## MYB3R1 Transcription factor MYB3R-1 in Arabidopsis thaliana

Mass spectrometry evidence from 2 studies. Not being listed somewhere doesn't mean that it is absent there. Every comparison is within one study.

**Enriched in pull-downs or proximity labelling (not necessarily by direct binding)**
- biotin-labelled streptavidin pull-downs from transgenic Arabidopsis thaliana seedlings expressing nuclear TurboID-YFP | histone H2B-TurboID pull-down vs nuclear TurboID-YFP control | 3.9x (n=3)

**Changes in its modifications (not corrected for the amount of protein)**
- S542 phosphorylation (Q9S7G7): Arabidopsis thaliana suspension cell cultures | phosphate vs phosphate-starved | quantified only in phosphate (n=4)
- S545 phosphorylation (Q9S7G7): Arabidopsis thaliana suspension cell cultures | phosphate vs phosphate-starved | quantified only in phosphate (n=4)